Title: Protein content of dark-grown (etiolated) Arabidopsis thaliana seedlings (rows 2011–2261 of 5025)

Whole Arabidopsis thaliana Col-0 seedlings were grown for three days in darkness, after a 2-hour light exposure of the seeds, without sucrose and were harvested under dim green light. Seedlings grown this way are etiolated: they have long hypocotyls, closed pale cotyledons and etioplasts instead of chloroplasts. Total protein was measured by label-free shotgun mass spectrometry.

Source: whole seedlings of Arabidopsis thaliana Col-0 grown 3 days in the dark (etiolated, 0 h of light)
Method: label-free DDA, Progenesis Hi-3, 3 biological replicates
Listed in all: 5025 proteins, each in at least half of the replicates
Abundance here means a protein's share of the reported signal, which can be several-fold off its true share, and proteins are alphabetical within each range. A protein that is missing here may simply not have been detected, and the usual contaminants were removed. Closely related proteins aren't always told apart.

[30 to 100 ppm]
Gene,Protein name
AAC2,"ADP,ATP carrier protein 2, mitochondrial"
ACLA-2,ATP-citrate synthase alpha chain protein 2
ACO4,1-aminocyclopropane-1-carboxylate oxidase 4
AGD2,Probable aldo-keto reductase 2
AIM1,Peroxisomal fatty acid beta-oxidation multifunctional protein AIM1
At1g02150,Pentatricopeptide repeat-containing protein At1g02150
At1g04660,Uncharacterized protein
AT1G09850.1,
At1g15730,At1g15730/F7H2_7
At1g16350,Inosine-5'-monophosphate dehydrogenase 2
AT1G20220.1,
At1g28580,GDSL esterase/lipase At1g28580
At1g33590,Leucine-rich repeat (LRR) family protein
AT1G49670.2,
At1g55160,WAS/WASL-interacting family protein
At1g61900,Uncharacterized GPI-anchored protein At1g61900
At1g69340,(thale cress) hypothetical protein
At1g76010,Uncharacterized protein At1g76010
At1g80480,CobW C-terminal domain-containing protein
At2g03640,At2g03640
At2g04520,Eukaryotic translation initiation factor 4C
At2g05830,Methylthioribose-1-phosphate isomerase
At2g15860,DUF7798 domain-containing protein
At2g18540,Vicilin-like seed storage protein At2g18540
At2g25430,Putative clathrin assembly protein At2g25430
AT2G26740.1,
At2g27290,At2g27290
At2g28490,Vicilin-like seed storage protein At2g28490
At2g31725,(thale cress) hypothetical protein
AT2G32090.1,
At2g33255,Haloacid dehalogenase-like hydrolase domain-containing protein At2g33255
At2g33590,CRL1
At2g33840,"Tyrosine--tRNA ligase 1, cytoplasmic"
At2g43630,Nucleusenvelope protein
At2g44050,"6,7-dimethyl-8-ribityllumazine synthase, chloroplastic"
At2g45060,Alanine-tRNA ligase
At2g47970,NPL4-like protein 2
At3g01800,"Ribosome-recycling factor, chloroplastic"
At3g02220,Small acidic-like protein
At3g05190,Branched-chain-amino-acid aminotransferase-like protein 1
At3g07460,Transmembrane protein
AT3G07720.1,
At3g10405,At3g10405
At3g11500,Small nuclear ribonucleoprotein G
At3g15410,Leucine-rich repeat (LRR) family protein
At3g18790,(thale cress) hypothetical protein
AT3G23570.1,
At3g26380,Alpha-galactosidase
At3g53560,Uncharacterized protein
At3g57050,"Cystathionine beta-lyase, chloroplastic"
At3g63260,non-specific serine/threonine protein kinase
At4g01897,At4g01897
At4g03150,Uncharacterized protein
At4g12590,ER membrane protein complex subunit 3
At4g22690,Putative cytochrome P450 protein
AT4G23820.1,
At4g27585,Band 7 domain-containing protein
At4g27595,"WEB family protein At4g27595, chloroplastic"
At4g27720.1,Molybdate-anion transporter
At4g28440,Uncharacterized protein At4g28440
At4g29120,"Probable 3-hydroxyisobutyrate dehydrogenase-like 1, mitochondrial"
At4g29700,Uncharacterized protein
At4g31140,"Glucan endo-1,3-beta-glucosidase 5"
At5g01650,Tautomerase/MIF superfamily protein
AT5G08450.1,
AT5G08540.1,
At5g09620,Octicosapeptide/Phox/Bem1p family protein
At5g11680,Classical AGP protein
At5g11810,Uncharacterized protein
At5g14590,"Isocitrate dehydrogenase [NADP], chloroplastic/mitochondrial"
At5g15640,Mitochondrial substrate carrier family protein
AT5G17910.1,
At5g19860,Uncharacterized protein
At5g27410,Branched-chain-amino-acid aminotransferase-like protein 2
At5g42290,Uncharacterized protein
At5g46580,"Pentatricopeptide repeat-containing protein At5g46580, chloroplastic"
At5g47840,"Adenylate kinase 2, chloroplastic"
At5g48480,Uncharacterized protein At5g48480
At5g53620,DUF7725 domain-containing protein
At5g53850,Probable bifunctional methylthioribulose-1-phosphate dehydratase/enolase-phosphatase E1
AT5G57860.1,
At5g61820,Stress up-regulated Nod 19 protein
At5g66590,(thale cress) hypothetical protein
BCE2,"Lipoamide acyltransferase component of branched-chain alpha-keto acid dehydrogenase complex, mitochondrial"
BCHC2,BEACH domain-containing protein C2
BGLU16,Beta-glucosidase 16
BGLU25,Probable inactive beta-glucosidase 25
BSK7/BSK4,Serine/threonine-protein kinase BSK7
CAO,"Signal recognition particle 43 kDa protein, chloroplastic"
CAS1,Cycloartenol synthase
CASP,Protein CASP
CBF5,H/ACA ribonucleoprotein complex subunit 4
CBSX2,"CBS domain-containing protein CBSX2, chloroplastic"
CDC5,Cell division cycle 5-like protein
CDSP32,"Thioredoxin-like protein CDSP32, chloroplastic"
CEQORH,Chloroplast envelope quinone oxidoreductase homolog
CHI1,Chalcone--flavanone isomerase 1
CHLI2,"Magnesium-chelatase subunit ChlI-2, chloroplastic"
CITRX,"Thioredoxin-like protein CITRX, chloroplastic"
CLASP,CLIP-associated protein
CLC-A,Chloride channel protein CLC-a
CLO/GFL,110 kDa U5 small nuclear ribonucleoprotein component CLO
CLPB3,"Chaperone protein ClpB3, chloroplastic"
CLPP2,"ATP-dependent Clp protease proteolytic subunit 2, mitochondrial"
CLPR2,"ATP-dependent Clp protease proteolytic subunit-related protein 2, chloroplastic"
CML24,Calcium-binding protein CML24
CPK6,Calcium-dependent protein kinase 6
CRWN1,Protein CROWDED NUCLEI 1
CSN6A,COP9 signalosome complex subunit 6a
CSN8,COP9 signalosome complex subunit 8
CYP22,Peptidyl-prolyl cis-trans isomerase CYP22
CYTC-2,Cytochrome c-2
DDB1A,DNA damage-binding protein 1a
DEGP1,"Protease Do-like 1, chloroplastic"
DEK3,DEK domain-containing chromatin-associated protein 3
DEX1,Protein DEFECTIVE IN EXINE FORMATION 1
DIR20,Dirigent protein 20
DRP2A,Dynamin-2A
ELIP1,"Early light-induced protein 1, chloroplastic"
EMB86,"Alanine--tRNA ligase, chloroplastic/mitochondrial"
ENODL13,Early nodulin-like protein 13
FAP1,Fatty-acid-binding protein 1
FAX2,"Protein FATTY ACID EXPORT 2, chloroplastic"
FKBP16-4,"Peptidyl-prolyl cis-trans isomerase FKBP16-4, chloroplastic"
FLA15,Fasciclin-like arabinogalactan protein 15
FPS2,Farnesyl pyrophosphate synthase 2
FTSH8,"ATP-dependent zinc metalloprotease FTSH 8, chloroplastic"
GAUT8,Galacturonosyltransferase 8
GC5,Golgin candidate 5
GER2/GER1,Putative GDP-L-fucose synthase 2
GET3B,ATPase GET3B
GSL-OH,Probable 2-oxoacid dependent dioxygenase
GWD1/GWD2,"Alpha-glucan water dikinase 1, chloroplastic"
GWD3,"Phosphoglucan, water dikinase, chloroplastic"
HAC1,"Protein HIGH ARSENIC CONTENT 1, mitochondrial"
HDT2,Histone deacetylase HDT2
I-2,Protein phosphatase inhibitor 2
IBR3,Probable acyl-CoA dehydrogenase IBR3
ILA,Protein ILITYHIA
ISPF,"2-C-methyl-D-erythritol 2,4-cyclodiphosphate synthase, chloroplastic"
JAL20,Jacalin-related lectin 20
JAL32,Jacalin-related lectin 32
KDSB,"3-deoxy-manno-octulosonate cytidylyltransferase, mitochondrial"
KEA1,"K(+) efflux antiporter 1, chloroplastic"
KLCR1,Protein KINESIN LIGHT CHAIN-RELATED 1
LHCB2.2/LHCB2.1/LHCB2.4,"Chlorophyll a-b binding protein 2.2, chloroplastic"
LIF2,Heterogeneous nuclear ribonucleoprotein Q
LPAT2,1-acyl-sn-glycerol-3-phosphate acyltransferase 2
LRX4,Leucine-rich repeat extensin-like protein 4
LSM3B,Sm-like protein LSM3B
LYSA1/LYSA2,"Diaminopimelate decarboxylase 1, chloroplastic"
MAP1B,"Methionine aminopeptidase 1B, chloroplastic"
MFT,Protein MOTHER of FT and TFL1
Mge2,"GrpE protein homolog 2, mitochondrial"
MOS1,Protein MODIFIER OF SNC1 1
MPC4,Mitochondrial pyruvate carrier 4
MPP10,M phase phosphoprotein 10
MSRB3,Peptide methionine sulfoxide reductase B3
MTV1,Protein MODIFIED TRANSPORT TO THE VACUOLE 1
NAA15,N-terminal acetyltransferase A complex auxiliary subunit NAA15
NAGK,"Acetylglutamate kinase, chloroplastic"
NIC1,Nicotinamidase 1
NMT2,Phosphoethanolamine N-methyltransferase 2
NRPB1,DNA-directed RNA polymerase II subunit RPB1
NRPB3/NRPD3B,"DNA-directed RNA polymerases II, IV and V subunit 3"
NUDT1,Nudix hydrolase 1
NUDT26,"Nudix hydrolase 26, chloroplastic"
OTU2,OVARIAN TUMOR DOMAIN-containing deubiquitinating enzyme 2
OTU5,OVARIAN TUMOR DOMAIN-containing deubiquitinating enzyme 5
OVA9,"Glutamine--tRNA ligase, cytoplasmic"
P5CSB,Delta-1-pyrroline-5-carboxylate synthase B
P67,"Pentatricopeptide repeat-containing protein At4g16390, chloroplastic"
PAP8,"Probable plastid-lipid-associated protein 8, chloroplastic"
PBB2,Proteasome subunit beta type-7-B
PDIL2-2,Protein disulfide-isomerase like 2-2
PER50,Peroxidase 50
PER51,Peroxidase 51
PFD2,Prefoldin subunit 2
PGD3,"6-phosphogluconate dehydrogenase, decarboxylating 3, chloroplastic"
PGDH3,"D-3-phosphoglycerate dehydrogenase 3, chloroplastic"
PHB1,"Prohibitin-1, mitochondrial"
PHB2,"Prohibitin-2, mitochondrial"
PIMT1,Protein-L-isoaspartate O-methyltransferase 1
PNSL1,"Photosynthetic NDH subunit of lumenal location 1, chloroplastic"
PP2AA2,Serine/threonine-protein phosphatase 2A 65 kDa regulatory subunit A beta isoform
PPOX1,"Protoporphyrinogen oxidase 1, chloroplastic"
PROC1,Pyrroline-5-carboxylate reductase
psbE,Cytochrome b559 subunit alpha
PSP,"Phosphoserine phosphatase, chloroplastic"
PTAC16,"Protein PLASTID TRANSCRIPTIONALLY ACTIVE 16, chloroplastic"
PUX8,Plant UBX domain-containing protein 8
PVA11,Vesicle-associated protein 1-1
PVA12/PVA14,Vesicle-associated protein 1-2
PVA21,Vesicle-associated protein 2-1
PXG2,Peroxygenase 2
RABF2B,Ras-related protein RABF2b
RABG3D,Ras-related protein RABG3d
RAE1,Protein RAE1
RBL15,Rhomboid-like protein 15
RBP45A,Polyadenylate-binding protein RBP45A
RBP45B,Polyadenylate-binding protein RBP45B
REM1.4,Remorin 1.4
REM19,B3 domain-containing protein REM19
RGP3,UDP-arabinopyranose mutase 3
RH12,DEAD-box ATP-dependent RNA helicase 12
RH6,DEAD-box ATP-dependent RNA helicase 6
RHON1,"Rho-N domain-containing protein 1, chloroplastic"
RLP51,Receptor-like protein 51
RNJ,Ribonuclease J
RPL5,Large ribosomal subunit protein uL5c
RPS15D/RPS15E,Small ribosomal subunit protein uS19x
RPS25B,Small ribosomal subunit protein eS25y
RPS7B,Small ribosomal subunit protein eS7y
SBP2,Selenium-binding protein 2
SBT4.12,Subtilisin-like protease SBT4.12
SG1,"protein SLOW GREEN 1, chloroplastic"
SH3P1,SH3 domain-containing protein 1
SMT1,Cycloartenol-C-24-methyltransferase
SPS1,Sucrose-phosphate synthase 1
SRC2,Protein SRC2 homolog
SRFR1,Suppressor of RPS4-RLD 1
SRK2G/SRK2H,Serine/threonine-protein kinase SRK2G
SRP9,Signal recognition particle 9 kDa protein
STL2P,SEC12-like protein 2
SUR1,S-alkyl-thiohydroximate lyase SUR1
TIM10,Mitochondrial import inner membrane translocase subunit TIM10
TIM8,Mitochondrial import inner membrane translocase subunit TIM8
TMK1/TMK2,Receptor protein kinase TMK1
TMK4,Receptor-like kinase TMK4
TMN3/TMN4,Transmembrane 9 superfamily member 3
TMN6,Transmembrane 9 superfamily member 6
TMN8,Transmembrane 9 superfamily member 8
TOC33,"Translocase of chloroplast 33, chloroplastic"
TOL2,TOM1-like protein 2
TRM9,tRNA (carboxymethyluridine(34)-5-O)-methyltransferase
TRN1,Transportin-1
TRX4,Thioredoxin H4
TUBB7,Tubulin beta-7 chain
TUBB9,Tubulin beta-9 chain
UGT76B1,UDP-glycosyltransferase 76B1
UPP,"Uracil phosphoribosyltransferase, chloroplastic"
UREG,Urease accessory protein G
UXS2,UDP-glucuronic acid decarboxylase 2
VAMP721,Vesicle-associated membrane protein 721
VDE1,"Violaxanthin de-epoxidase, chloroplastic"
VIK,Serine/threonine-protein kinase VIK
VPS20.1,Vacuolar protein sorting-associated protein 20 homolog 1
VPS20.2,Vacuolar protein sorting-associated protein 20 homolog 2
VPS32.2,Vacuolar protein sorting-associated protein 32 homolog 2
VPS9A,Vacuolar protein sorting-associated protein 9A
WIN1,"Acetylornithine aminotransferase, chloroplastic/mitochondrial"